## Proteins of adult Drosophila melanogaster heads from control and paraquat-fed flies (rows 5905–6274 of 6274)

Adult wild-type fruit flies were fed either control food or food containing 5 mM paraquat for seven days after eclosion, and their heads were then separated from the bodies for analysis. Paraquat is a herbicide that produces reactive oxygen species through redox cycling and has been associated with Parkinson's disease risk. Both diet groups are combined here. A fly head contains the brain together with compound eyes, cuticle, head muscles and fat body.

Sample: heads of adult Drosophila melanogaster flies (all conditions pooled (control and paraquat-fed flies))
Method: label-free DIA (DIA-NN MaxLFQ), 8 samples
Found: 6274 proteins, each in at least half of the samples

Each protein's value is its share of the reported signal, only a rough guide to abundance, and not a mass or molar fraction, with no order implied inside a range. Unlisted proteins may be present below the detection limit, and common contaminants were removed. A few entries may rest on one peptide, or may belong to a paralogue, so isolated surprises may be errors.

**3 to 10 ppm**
gene	name
5-HT2A	5-hydroxytryptamine (Serotonin) receptor 2A, isoform B
a	Arc, isoform A
anon-WO0118547.245	LD24322p
Arl4	ADP ribosylation factor-like 4, isoform B
babo	Receptor protein serine/threonine kinase
BcDNA:RE20991	Galectin
BcDNA:RH33060	RH33060p
Brd7-9	Bromodomain containing 7/9
CCHa2-R	Neuropeptide CCHamide-2 receptor
CG11945	Shootin-1
CG15607	Uncharacterized protein, isoform C
CG16994	Uncharacterized protein, isoform C
CG3376-RA	Sphingomyelin phosphodiesterase
CG42673	Capon-like protein
CG6621	Tetratricopeptide repeat protein 14 homolog
CG8188	Ubiquitin-conjugating enzyme E2 S
ckn	Caskin, isoform B
Cpr76Bc	Cuticular protein 76Bc, isoform C
D19B	D19B
Debcl	BG1
dikar	Dikar, isoform F
DIP-zeta	Dpr-interacting protein zeta, isoform A
Dlip3	Dorsal interacting protein 3
Dmel\CG10053	Coiled-coil domain-containing protein 75
Dmel\CG11180	Uncharacterized protein, isoform A
Dmel\CG11307	LD14019p
Dmel\CG11920	FI08810p
Dmel\CG13994	E3 ubiquitin-protein ligase PPP1R11
Dmel\CG14253	RE68347p
Dmel\CG14544	tRNA (adenine(58)-N(1))-methyltransferase catalytic subunit TRMT61A
Dmel\CG15432	GEO11163p1
Dmel\CG1575	LD45266p
Dmel\CG18428	ADP-ribosylation factor-like protein 6-interacting protein 4
Dmel\CG31809	Uncharacterized protein, isoform B
Dmel\CG3520	FI21439p1
Dmel\CG4576	RE24423p
Dmel\CG4611	RE45108p
Dmel\CG46466	Uncharacterized protein, isoform A
Dmel\CG7810	LD46912p
Dmel\CG8435	Splicing factor YJU2
Dmel\CG9279	Dynactin subunit 1
Dmel\CG9304	Uncharacterized protein, isoform A
Drak	Death-associated protein kinase related
ear	ENL/AF9-related, isoform B
elB	Zinc finger protein Elbow
Fbw5	F-box and WD repeat domain containing 5
fwd	Four wheel drive, isoform E
GATAd	FI19405p1
Grik	Grik, isoform C
Grip163	Grip163
Gyc88E	Soluble guanylate cyclase 88E
HDAC3	Histone deacetylase
Hel89B	Helicase 89B, isoform B
Hen1	Small RNA 2'-O-methyltransferase
Hgsnat	Heparan-alpha-glucosaminide N-acetyltransferase, isoform A
Hou	Houki
Hsepi	Heparosan-N-sulfate-glucuronate 5-epimerase
Ing3	Inhibitor of growth protein
kat80	Katanin p80 WD40 repeat-containing subunit B1
kek6	Kekkon 6, isoform B
Lcch3	Gamma-aminobutyric acid receptor subunit beta-like
Lcp65Ab1/Lcp65Ab2	Larval cuticle protein 65Ab1
Lrch	Leucine-rich repeat and calponin homology domain-containing protein
Lztr1	Leucine-zipper-like transcriptional regulator 1 homolog
mamo	Maternal gene required for meiosis, isoform H
mr	Anaphase-promoting complex subunit 2
Nepl13	Neprilysin-like 13
Neto	Neuropilin and tolloid-like, isoform B
Obp57b	General odorant-binding protein 57b
osp	Protein outspread
p190	LD40262p
p38c	Putative mitogen-activated protein kinase 14C
Parp	Poly [ADP-ribose] polymerase
Pef	GH27120p
PhLP1	Phosducin-like protein 1
Plod	Procollagen-lysine,2-oxoglutarate 5-dioxygenase
Pop1	FI18256p1
prg	Zinc finger protein piragua
Rad60	DNA repair protein Rad60
Rtc1	Probable RNA 3'-terminal phosphate cyclase-like protein
scat	Vacuolar protein sorting-associated protein 54
Sfmbt	Polycomb protein Sfmbt
SMC2	Structural maintenance of chromosomes protein
Smyd4-1	SET and MYND domain containing, class 4, member 1, isoform B
Su(var)3-7	Protein suppressor of variegation 3-7
Taf8	Transcription initiation factor TFIID subunit 8
TfAP-2	Transcription factor AP-2, isoform D
toy	Twin of eyeless, isoform D
unc-119	Protein unc-119 homolog
velo	LD13895p
Vps50	FI23003p1
wcy	WW domain-containing adapter protein with coiled-coil homolog
Wdr59	GATOR2 complex protein Wdr59
Xe7	Xe7, isoform A
yip7	Machete

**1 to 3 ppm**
gene	protein_name
5-HT1B	5-hydroxytryptamine receptor 2B
5-HT2B	5-hydroxytryptamine (Serotonin) receptor 2B, isoform E
7B2	Neuroendocrine protein 7B2
Ac78C	Adenylyl cyclase 78C
Acp36DE	Accessory gland protein Acp36DE
Ada	Adenosine deaminase-like protein
AdoR	Adenosine receptor, isoform A
ago	F-box/WD repeat-containing protein 7
Alg13	N-acetylglucosaminyldiphosphodolichol N-acetylglucosaminyltransferase
Alh	Alhambra, isoform P
alka	RH55021p
AlkB	AlkB, isoform A
anon-EST:GressD1	Uncharacterized protein, isoform A
anon-WO0107627.3	RE46159p
APC10	Anaphase-promoting complex subunit 10
Aplip1	JNK-interacting protein 1
Asx	Polycomb group protein Asx
Atg18b	Autophagy-related 18b, isoform A
Atg4b	Cysteine protease
barr	Condensin complex subunit 2
BcDNA:GH03108	DnaJ homolog subfamily C member 21
BcDNA:RH08992	RH08992p
be	Ben, isoform C
beta4GalNAcTB	Beta1,4-N-acetylgalactosaminyltransferase B
bi	Optomotor-blind protein
bib	Neurogenic protein big brain
Brd8	Bromodomain containing 8
brn	Beta-1,3-galactosyltransferase brn
bs	Serum response factor homolog
BTBD9	BTB/POZ domain-containing protein 9
BthD	Selenoprotein BthD
Cad99C	Cadherin-99C
CadN2	Putative neural-cadherin 2
caly	Ubiquitin carboxyl-terminal hydrolase calypso
Ccdc58	Coiled-coil domain-containing protein 58
Cdk2	Cyclin-dependent kinase 2
CG10341	H/ACA ribonucleoprotein complex non-core subunit NAF1
CG11846	Guanylate cyclase
CG1523	DDB1- and CUL4-associated factor 10 homolog
CG1789	Probable U3 small nucleolar RNA-associated protein 11
CG1827	Putative N(4)-(beta-N-acetylglucosaminyl)-L-asparaginase CG1827
CG3003	HECT-type E3 ubiquitin transferase
CG30474	FI04612p
cg3225	RNA helicase
CG3641	FI01402p
CG42506	Uncharacterized protein, isoform B
CG4364	Pescadillo homolog
Cg4707	LD29879p
CG5098	Uncharacterized protein CG5098
CG5253	LD12377p
CG5645	Protein KRI1 homolog
CG5815	Protein SPT2 homolog
CG6659	C-mannosyltransferase dpy-19 homolog
CG6729	Nonsense-mediated mRNA decay factor SMG8
CG9004	Nucleolar MIF4G domain-containing protein 1 homolog
CG9137	Uncharacterized protein, isoform C
CG9630	Probable ATP-dependent RNA helicase DDX55 homolog
CG9817	Uncharacterized protein, isoform C
CHKov1	CHK domain ov1
chm	Histone acetyltransferase
Chrac-16	Chromatin accessibility complex 16kD protein
conu	Rho GTPase-activating protein conundrum
Cp19	Chorion protein S19
Cpr11A	Cuticular protein 11A
Cpr56F	Cuticular protein 56F
CT30663	Uncharacterized protein, isoform C
CT34875	RE17165p
CT35293	Uncharacterized protein, isoform D
CT39356	MIP03207p
Ctns	Cystinosin
CUT8	FI02826p
Cwc25	Cwc25
da	Protein daughterless
dbr	BcDNA.LD26519
Ddr	Discoidin domain receptor, isoform F
dgrn	Degringolade, isoform A
dlt	Protein disks lost
Dmel\CG11030	FI04466p
Dmel\CG11034	Venom dipeptidyl peptidase 4
Dmel\CG12155	SD08447p
Dmel\CG12499	Nucleolar pre-ribosomal-associated protein 1
Dmel\CG12769	Uncharacterized protein, isoform C
Dmel\CG13046	MIP24521p
Dmel\CG13148	FI21293p1
Dmel\CG13155	Uncharacterized protein
Dmel\CG13409	FI19816p1
Dmel\CG13484	GEO11166p1
Dmel\CG13807	IP04067p
Dmel\CG13995	Orphan G protein-coupled receptor
Dmel\CG14196	IP13170p
Dmel\CG14200	Uncharacterized protein, isoform A
Dmel\CG14304	Uncharacterized protein, isoform A
Dmel\CG15439	LD43150p
Dmel\CG15522	RH37294p
Dmel\CG15765	GH28601p
Dmel\CG16711	Uncharacterized protein, isoform C
Dmel\CG16779	Uncharacterized protein, isoform F
Dmel\CG16952	Uncharacterized protein, isoform H
Dmel\CG17127	Uncharacterized protein, isoform A
Dmel\CG17350	IP12334p
Dmel\CG17385	IP01247p
Dmel\CG2260	LD41718p
Dmel\CG3045	GH14326p
Dmel\CG31111	IP09871p
Dmel\CG31251	Nuclear migration protein nudC
Dmel\CG31643	LD32258p
Dmel\CG3165	LD40940p
Dmel\CG31917	RE52596p2
Dmel\CG33965	RT07682p
Dmel\CG3552	GDP-D-glucose phosphorylase 1
Dmel\CG42487	Uncharacterized protein
Dmel\CG42497	GEO02620p1
Dmel\CG43322	J domain-containing protein
Dmel\CG4554	DRIM domain-containing protein
Dmel\CG5506	LP12049p
Dmel\CG5953	RE18252p
Dmel\CG5984	Filamin-A
Dmel\CG6154	Dipeptidase
Dmel\CG6299	RH52220p
Dmel\CG6654	GH09339p
Dmel\CG6765	Uncharacterized protein, isoform A
Dmel\CG7029	Uncharacterized protein, isoform A
Dmel\CG7326	E3 ubiquitin-protein ligase E3D
Dmel\CG7368	IP08855p
Dmel\CG8060	BTB domain-containing protein
Dmel\CG8539	FI17864p1
Dmel\CG8617	LD30408p
Dmel\CG8675	CG8675-PA
Dmel\CG8925	Uncharacterized protein, isoform A
Dmel\CG9117	Metallo-beta-lactamase domain-containing protein 1
Dmel\CG9864	LP19554p
Dmel\CG9945	DDB1- and CUL4-associated factor 11 homolog
DNAlig1	DNA ligase 1
dnt	Tyrosine-protein kinase Dnt
dpa	DNA replication licensing factor MCM4
drosha	Drosha
dtn	Detonator, isoform E
DUBAI	Deubiquitinating apoptotic inhibitor, isoform A
ebd1	Earthbound 1
EDTP	Egg-derived tyrosine phosphatase, isoform C
EG:100G7.6	Uncharacterized protein, isoform E
EG:22E5.7	GH10944p
Eglp2	Entomoglyceroporin 2, isoform C
eya	Protein phosphatase eya
FBpp0074674	FI21813p1
Fem-1	Protein fem-1 homolog B
fid	Fire dancer
foxo	Forkhead box protein O
frma	Fra mauro, isoform F
fru	Sex determination protein fruitless
G6p	FI19814p1
gbb	Protein 60A
Gtf3c3	LD44919p
Gtpbp2	SD03629p
hbs	Hibris, isoform B
hec	Hector, isoform A
Hers	Histone gene-specific epigenetic repressor in late S phase, isoform A
Hipk	Homeodomain interacting protein kinase, isoform D
Hmg-2	High mobility group protein 2
Hmr	Hmr
Hr96	Nuclear hormone receptor HR96
i7	Uncharacterized protein, isoform C
Ipk1	Inositol-pentakisphosphate 2-kinase
Ire1	Endoribonuclease
Kat60	Katanin p60 ATPase-containing subunit A1
Kdm4A	Probable lysine-specific demethylase 4A
kek3	IP22191p
kin17	FI03293p
ktub	Protein king tubby
kz	Probable ATP-dependent RNA helicase kurz
l(3)mbt	LD05287p
lds	Transcription termination factor 2
Lint-O	L(3)mbt interactor in ovarian somatic cells, isoform A
Mal-A1	Maltase A1
Mcm2	DNA replication licensing factor Mcm2
Mcm3	DNA replication licensing factor Mcm3
mdcds_4396	Uncharacterized protein, isoform D
Mdr49	Multidrug resistance protein homolog 49
MED26	Mediator of RNA polymerase II transcription subunit 26
Megf8	Multiple EGF like domains 8, isoform B
MFS16	Major facilitator superfamily transporter 16, isoform B
Mitf	MIP04163p
mkg-p	GH05885p
Mnat9	Alpha/beta-tubulin-N-acetyltransferase 9
mRpS18C	GEO10172p1
mRpS4	U3 small nucleolar ribonucleoprotein protein IMP3
Mst85C	Mst85C, isoform A
Mt2	Methyltransferase 2, isoform C
Naxe	NAD(P)H-hydrate epimerase
NetB	Netrin-B
Neurl4	Neuralized E3 ubiquitin protein ligase 4
Nirvana	Uncharacterized protein, isoform B
NK7.1	NK7.1, isoform A
Noc2	Nucleolar complex protein 2
Noc3	Nucleolar complex protein 3
nonC	Serine/threonine-protein kinase Smg1
Nsun5	28S rRNA (cytosine-C(5))-methyltransferase
O-fut2	GDP-fucose protein O-fucosyltransferase 2
Obp57a	General odorant-binding protein 57a
Oda	Ornithine decarboxylase antizyme
p	BLOC-2 complex member HPS5 homolog
p130CAS	Breast cancer anti-estrogen resistance protein 1
pad	IP01015p
pcs	SH3 domain-binding protein 5 homolog
Pex13	Peroxin-13
Pex19	Peroxin-19
ph-p	Polyhomeotic-proximal chromatin protein
plum	MIP08606p
Pof	Protein painting of fourth
Polr2M	DNA-directed RNA polymerase II subunit GRINL1A
Polr3H	DNA-directed RNA polymerase III subunit RPC8
Pop4	Ribonuclease P protein subunit p29
Ppcdc	Phosphopantothenoylcysteine decarboxylase
Ptr	Patched-related, isoform A
PXo	Solute carrier family 53 member 1
RabX1	LD47384p
rdog	LD17001p
rdx	Protein roadkill
REPTOR	Protein CREBRF homolog
resilin	Pro-resilin
retn	Protein dead ringer
Rh7	GH14208p
RhoU	RhoU, isoform B
Rif1	Telomere-associated protein RIF1
Ripalpha	RIP-like protein
Rlb1	Rlb1
rop-1	GH25737p
Rph	Rabphilin, isoform A
rst	Irregular chiasm C-roughest protein
Sas10	Something about silencing protein 10
sax	Receptor protein serine/threonine kinase
scny	Ubiquitin carboxyl-terminal hydrolase 36
seq	Sequoia, isoform A
Shrm	Protein Shroom
shtd	Anaphase-promoting complex subunit 1
Sirt1	NAD-dependent histone deacetylase sirtuin-1
Slc45-1	LP09277p
slim	Kelch domain-containing protein 10 homolog
Slip1	Slo-interacting protein 1
slmo	Protein slowmo
slow	LD16414p
spel1	DNA mismatch repair protein spellchecker 1
SPH97	Peptidase S1 domain-containing protein
spri	Protein sprint
Sptz	Zinc finger FYVE domain-containing protein 26 homolog
spz3	Protein spaetzle 3
ssh	Protein phosphatase Slingshot
ssp2	LD42058p
stc	Protein shuttle craft
Steep1	STING ER exit protein
Taf12	Transcription initiation factor TFIID subunit 12
Task6	Acid-sensitive two pore domain K+ channel dTASK-6
TBC1d7	TBC1 domain family member 7
Tet	Methylcytosine dioxygenase TET
Tgi	Tondu-domain-containing growth inhibitor, isoform A
tinc	Protein tincar
Tmem131	Transmembrane protein 131 homolog
Tob	Transducer of ERBB2, isoform A
Top3alpha	DNA topoisomerase 3-alpha
Trf2	TATA box-binding protein-like 1
trus	Toys are us
trx	Histone-lysine N-methyltransferase trithorax
Tsen54	tRNA splicing endonuclease subunit 54
TyrR	Tyramine receptor
Usp15-31	ubiquitinyl hydrolase 1
Utx	LD02225p
vvl	POU domain protein CF1A
wek	Zinc finger protein weckle
Zfrp8	Zinc finger protein RP-8, isoform A
ZnT77C	FI23527p1

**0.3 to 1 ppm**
gene_name	name
Dmel\CG4497	LD43863p
Dmel\CG7058	GH01369p
Dmel\CG9395	Uncharacterized protein, isoform C
Eip75B	Ecdysone-induced protein 75B, isoform B
kibra	Protein kibra